Title: Tgfb1i1 – Transforming growth factor beta-1-induced transcript 1 protein, Mus musculus

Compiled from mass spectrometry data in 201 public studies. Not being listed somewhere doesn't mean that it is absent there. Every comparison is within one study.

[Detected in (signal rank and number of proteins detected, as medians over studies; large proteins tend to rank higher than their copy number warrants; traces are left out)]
- aortic root | #100 of 2400 (1 study)
- glomeruli | #410 of 9700 (1 study)
- mesangial cells | #260 of 3500 (1 study)
- aorta | #270 of 2800 (6 studies, 130 to 460)
- thoracic aorta | #350 of 4400 (2 studies, 270 to 430)
- middle cerebral artery | #180 of 1100 (1 study)
- large intestine | #510 of 7300 (1 study)
- aortic arch | #270 of 1900 (2 studies, 270 to 280)
- stomach | #620 of 7700 (3 studies, 590 to 640)
- intestinal smooth muscle | #240 of 960 (1 study)
- cecum | #500 of 4200 (1 study)
- kidney glomerulus | #730 of 8800 (1 study)
- superior mesenteric artery | #390 of 2400 (1 study)
- small mesenteric artery | #260 of 1100 (1 study)
- lung | #840 of 5000 (22 studies, middle half 720 to 1100)
- circle of Willis | #810 of 4000 (1 study)
- glomerulus | #840 of 4200 (5 studies, 310 to 2100)
- granulosa cells | #850 of 3200 (1 study)
- cerebral microvessels | #730 of 2300 (1 study)
- colon | #920 of 3300 (12 studies, middle half 630 to 1000)
- embryonic fibroblasts | #1400 of 6400 (18 studies, middle half 1200 to 1500)
- lung tumor | #1300 of 5500 (1 study)
- gonadal adipose tissue | #1500 of 6400 (1 study)
- brain endothelial cells | #1300 of 4900 (4 studies, 1000 to 1400)
- colon (Mus musculus with Citrobacter rodentium) | #1300 of 4700 (1 study)
- distal colon | #1500 of 6000 (1 study)
- intestine | #1900 of 7600 (3 studies, 1300 to 2300)
- fibroblasts | #2000 of 7900 (1 study)
- epididymal white adipose tissue | #1800 of 6200 (3 studies, 1700 to 2900)
- jejunum | #1900 of 6700 (2 studies, 1000 to 2800)
- pericytes | #1700 of 5000 (1 study)
- proximal colon | #1800 of 5900 (1 study)
- subcutaneous adipose tissue | #1900 of 6200 (2 studies, 1400 to 2500)
- small intestine | #1900 of 6000 (2 studies, 1300 to 2600)
- cardiac outflow tract | #2000 of 6200 (1 study)
- ileum | #2000 of 6100 (1 study)
- bEnd.3 cells | #1800 of 5300 (2 studies, 1700 to 2000)
- spleen | #2100 of 7000 (10 studies, middle half 1800 to 2700)
- glomerular endothelial cells | #1600 of 4000 (1 study)
- visceral adipose tissue | #2100 of 6300 (2 studies, 1800 to 2300)
- ovary | #2200 of 6900 (2 studies, 2000 to 2500)
- C2C12 myotubes | #1700 of 3800 (3 studies, 580 to 3700)
- prostate | #1600 of 3100 (2 studies, 1500 to 1700)
- lung neutrophils | #1800 of 3800 (1 study)
- forebrain | #2500 of 7600 (1 study)
- skin fibroblasts | #2100 of 5400 (1 study)
- cortical astrocytes | #2300 of 6500 (1 study)
- subcutaneous white adipose tissue | #2300 of 6100 (3 studies, 1200 to 3500)
- cultured microglia | #2400 of 7000 (1 study)
- primary myoblasts | #2300 of 6000 (1 study)
- alveolar type 2 cells | #1800 of 3700 (1 study)
- heart | #2000 of 4600 (15 studies, middle half 1700 to 2600)
- sublingual gland | #1900 of 3900 (1 study)
- right atrium | #2300 of 5500 (2 studies, 2000 to 2500)
- muscle stem cells | #2400 of 5900 (2 studies, 830 to 4000)
- lung fibroblasts | #2700 of 7100 (1 study)
- calvarial osteoblasts | #2300 of 4800 (1 study)
- kidney | #2700 of 6600 (12 studies, middle half 2400 to 3600)
- liver endothelial cells | #2100 of 4100 (1 study)
- NIH-3T3 cells | #2500 of 5700 (3 studies, 970 to 2500)
- heart left ventricle | #2200 of 4200 (1 study)
- adipose tissue | #2800 of 6500 (1 study)
- muscle | #2200 of 3500 (2 studies, 2000 to 2300)
- C2C12 cells | #2900 of 6100 (2 studies, 2800 to 3000)
- submandibular gland | #2400 of 3900 (1 study)
- testis | #3500 of 7800 (4 studies, 3300 to 4400)
- bone marrow | #3500 of 7600 (2 studies, 2800 to 4100)
- left atrium | #3000 of 5300 (2 studies, 2800 to 3100)
- left ventricle | #3000 of 5100 (2 studies, 2500 to 3600)
- brown adipose tissue | #3100 of 5300 (6 studies, 2400 to 3800)
- right ventricle | #3000 of 4900 (3 studies, 2600 to 3200)
- cardiomyocytes | #3200 of 5500 (1 study)
- gonadal white adipocytes | #3900 of 7600 (1 study)
- CLU177 cells | #2900 of 4100 (1 study)
- skeletal muscle | #3100 of 4600 (5 studies, 2100 to 3900)
- midbrain | #3300 of 5100 (1 study)
- pancreatic islets | #3500 of 5500 (1 study)
- hippocampus | #4000 of 6500 (3 studies, 3500 to 5700)
- sciatic nerve | #4100 of 6700 (4 studies, 2000 to 4600)
- cerebral cortex | #4100 of 6800 (1 study)
- liver | #4500 of 7400 (12 studies, middle half 4400 to 5200)
- diaphragm | #4200 of 6100 (1 study)
- brain | #4900 of 8400 (4 studies, 4000 to 6400)
- astrocytes | #4400 of 6400 (2 studies, 3800 to 5000)
- cortical neurons | #5400 of 8600 (1 study)
- thalamus | #5600 of 8800 (1 study)

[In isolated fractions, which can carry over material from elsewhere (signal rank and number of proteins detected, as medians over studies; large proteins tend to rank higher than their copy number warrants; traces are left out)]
- brain endothelial cells, extracellular vesicles | #180 of 4900 (1 study)
- lung, nuclear extract | #670 of 7400 (1 study)
- brain microvessels, microvascular fragments | #1000 of 9100 (1 study)

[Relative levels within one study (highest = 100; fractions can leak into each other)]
- mesangial cells 100, glomerular endothelial cells 8, podocytes 3
- intestinal smooth muscle 100, intestinal crypt (Paneth cell-enriched) 15, intestinal villus 7
- cultured microglia 100, microglia 10, BV-2 cells 2
- kidney 100, liver 48, brain 45
- lung 100, large intestine 88, stomach 75, spleen 45, down to liver 4

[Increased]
- high-fat diet vs normal chow diet, in interscapular brown adipose tissue of mice: 1.4× (n=4)
- CYLD-deficient vs wild-type, day 3 of reprogramming, in mouse embryonic fibroblasts and early iPSC colonies during reprogramming with Yamanaka factors: 1.7× (n=3)
- Elp3 knockout vs control, both DMSO, in mouse EPP2 pancreatic cancer cells with doxycycline-induced Cas9: quantified only in Elp3 KO DMSO (n=5)
- Ctu1 knockout vs control, both with 50 nM rapamycin, in mouse EPP2 pancreatic cancer cells with doxycycline-induced Cas9: 3.7× (n=5)
- Elp3 knockout vs control, both with 50 nM rapamycin, in mouse EPP2 pancreatic cancer cells with doxycycline-induced Cas9: 3.3× (n=5)
- 50 nM rapamycin (40 h) vs DMSO in Ctu1 knockout cells, in mouse EPP2 pancreatic cancer cells with doxycycline-induced Cas9: 2.5× (n=5)
- Bud23 knockout (Mck-Cre) vs Cre-negative littermate control, in hearts of 26-day-old Bud23 fl/fl mice: 1.6× (n=3)
- high-fat diet-induced obesity vs chow-fed control, in inguinal white adipose tissue of adult male C57BL/6J mice: 3.3× (n=5)
- unilateral ureteral obstruction vs sham operation, in kidney of adult mice: 5× (n=5)
- high-fat diet, L-NAME and chronic hypoxia vs standard chow diet, in left ventricle of adult mice: 1.7× (n=5)
- chronic hypoxia added to high-fat diet and L-NAME vs high-fat diet and L-NAME alone, in left ventricle of adult mice: 1.9× (n=5)
- CCl4 vs olive oil control, in liver of male C57BL/6 mice: 2.3× (n=3)
- liver-specific Lonp1 knockout vs wild type, in liver of mice: 1.5× (n=3)
- hepatocyte-specific Atg7 knockout vs control, in cytoplasmic fraction of livers from 3-month-old C57BL/6 mice: 3.2×
- 32 °C vs 37 °C, both in 350 mOsm/l medium, in quiescent primary lung fibroblasts from mice, grown to confluence in culture: 1.3× (n=2)
- low arginine vs normal arginine medium, both with DMSO, in mouse MBEC4 brain microvascular endothelial cells: 1.6× (n=3)
- low arginine vs normal arginine medium, both with GCN2iB, in mouse MBEC4 brain microvascular endothelial cells: 1.6× (n=3)
- valinomycin vs vehicle, in mouse NIH-3T3 fibroblasts: 3.3× (n=3)
- beta-cell Vps41 knockout vs floxed control, in pancreatic islets of female mice: 2.6× (n=3)
- 14-week-old vs 4-week-old females, in sciatic nerve of C57BL/6J mice: 1.9× (n=3)
- 4 weeks vs 1 week of age, in spleen of C57BL/6J mice: 1.5× (n=10)

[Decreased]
- high-fat diet vs normal chow diet, in aorta arch of adult male Ldlr-/- mice: 1.7× (n=5)
- angiotensin II infusion vs saline, in aorta segments of adult male Apoe-/- mice: 2.5× (n=48)
- angiotensin II infusion vs saline, in aorta segments of adult male Ldlr-/- mice: 2.1× (n=48)
- high-fat diet vs regular chow diet, 6 months, in aorta of Ldlr-deficient mice: 1.6× (n=4)
- LmnaG609G/G609G progeria (Mmp13+/+) vs wild type, in aortic arch of 10-week-old mice (formalin-fixed, paraffin-embedded): 1.6× (n=5)
- day 3 vs day 0 of reprogramming, wild-type, in mouse embryonic fibroblasts and early iPSC colonies during reprogramming with Yamanaka factors: 5.7× (n=3)
- medium from Atg7 knockout adipocytes vs medium from wild type adipocytes, both on high-fat diet, in medium conditioned for 24 h by gonadal white adipose tissue adipocytes from high-fat-diet-fed mice: 2.4× (n=4)
- Alpk3 W1538X mutant (control AAV9) vs wild type, in hearts of adult C57BL/6J mice: 1.5× (n=5)
- NPLC0393 vs no NPLC0393, both with CCl4, in liver of male C57BL/6 mice: 1.9× (n=3)
- bleomycin vs saline, in Vcan heterozygous mice, in lung tissue of mice: 1.5× (n=3)
- 24 h 2D culture of primary hepatocytes vs whole liver, in primary hepatocytes isolated from liver of adult male C57BL/6NTac mice and 2D-cultured vs liver of adult male C57BL/6NTac mice: quantified only in Liver (n=8)

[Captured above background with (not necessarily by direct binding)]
- APEX2-CDK3 proximity labeling vs control AAV, in biotin-phenol proximity-labeled streptavidin pull-downs from AAV-infected primary mouse cortical neurons: quantified only in APEX2-CDK3 (n=3)
- ATG7(2) pull-down vs empty vector pull-down, in anti-FLAG pull-downs from Atg7 knockout mouse embryonic fibroblasts: 3.4× (n=3)
- Homer1 intrabody-TurboID vs control TurboID, in biotinylated proteins captured from hippocampal CA1 pyramidal neurons of mice: 5.1× (n=4)
- BMAL1 pull-down vs IgG control, ZT4, in chromatin immunoprecipitates from formaldehyde-crosslinked lung of C57BL/6N mice: 2.6× (n=3)
- Hic-5-BirA* pull-down vs BirA* empty vector pull-down, in streptavidin pull-downs of nuclear fractions from mouse squamous cell carcinoma cells expressing FAK: quantified only in Hic-5-BirA* (n=3)

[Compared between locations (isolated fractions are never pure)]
- isolated brain endothelial cells vs full brain tissue, in Mus musculus: 48× higher (n=4)
- cTECs vs mTECs, in Mus musculus: 1.6× higher (n=3)
- crypt region (Paneth cell-enriched) vs smooth muscle, in laser-capture microdissected regions of mouse small intestine: 5.4× lower (n=3)
- kidney vs brain, in Mus musculus: 2.2× higher (n=2)
- kidney vs liver, ZT4, in Mus musculus nuclear extract: 4.3× higher (n=3)
- kidney vs liver, ZT7, in Mus musculus nuclear extract: 3.9× higher (n=3)
- lung vs kidney, in Mus musculus: quantified only in lung (n=3)
- lung vs liver, ZT7, in Mus musculus nuclear extract: 18× higher (n=3)
- lung vs liver, ZT10, in Mus musculus nuclear extract: 17× higher (n=3)
- mesangial cells vs endothelial cells, in Mus musculus: 13× higher (n=5)
- epithelial cell-enriched fraction vs whole jejunum tissue, in Mus musculus: 6.8× lower (n=9)

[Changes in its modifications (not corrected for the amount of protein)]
- S177 phosphorylation (Q62219): 32 °C vs 37 °C, both in 350 mOsm/l medium, in quiescent primary lung fibroblasts from mice, grown to confluence in culture: 1.5× higher (n=2)
- S186 phosphorylation (Q62219): chronic insulin vs untreated, both insulin-stimulated, in mouse 3T3-L1 adipocytes differentiated in culture: 1.7× higher (n=4)
- S186 phosphorylation (Q62219): TNF vs untreated, both insulin-stimulated, in mouse 3T3-L1 adipocytes differentiated in culture: 2.4× higher (n=4)
- S186 phosphorylation (Q62219): TNF vs untreated, both unstimulated, in mouse 3T3-L1 adipocytes differentiated in culture: 2.3× higher (n=4)
- S186 phosphorylation (Q62219): day 3 vs day 1 after plating, Erk1 R84S, in mouse NIH3T3 cell clones stably expressing human Erk1: 2.7× lower (n=3)
- S194 phosphorylation (Q62219): insulin stimulation vs no insulin, both untreated, in 3T3-L1 adipocytes differentiated in culture from fibroblasts: 1.7× lower (n=4)
- S194 phosphorylation (Q62219): TNF vs untreated, both insulin-stimulated, in mouse 3T3-L1 adipocytes differentiated in culture: 2.2× higher (n=4)
- S194 phosphorylation (Q62219): TNF vs untreated, both unstimulated, in mouse 3T3-L1 adipocytes differentiated in culture: 2.3× higher (n=4)
- S194 phosphorylation (Q62219): 32 °C vs 37 °C, both in 350 mOsm/l medium, in quiescent primary lung fibroblasts from mice, grown to confluence in culture: 1.5× higher (n=2)
- S403 phosphorylation (Q62219): 32 °C vs 37 °C, both in 350 mOsm/l medium, in quiescent primary lung fibroblasts from mice, grown to confluence in culture: 1.4× higher (n=2)
- S68 phosphorylation (Q62219): TNF vs untreated, both insulin-stimulated, in mouse 3T3-L1 adipocytes differentiated in culture: 2.3× higher (n=4)
- S68 phosphorylation (Q62219): HBSS starvation (1 h) vs fed DMEM, in ULK1-re-expressing cells, in ULK1/ULK2 double knockout mouse embryonic fibroblasts: 1.6× higher (n=5)
- T33 phosphorylation (Q62219): chronic insulin vs untreated, both insulin-stimulated, in mouse 3T3-L1 adipocytes differentiated in culture: 2.1× higher (n=4)
- T33 phosphorylation (Q62219): TNF vs untreated, both insulin-stimulated, in mouse 3T3-L1 adipocytes differentiated in culture: 3.2× higher (n=4)
- T33 phosphorylation (Q62219): TNF vs untreated, both unstimulated, in mouse 3T3-L1 adipocytes differentiated in culture: 3.3× higher (n=4)
- T33 phosphorylation (Q62219): HBSS starvation (1 h) vs fed DMEM, in ULK1-re-expressing cells, in ULK1/ULK2 double knockout mouse embryonic fibroblasts: 1.7× higher (n=5)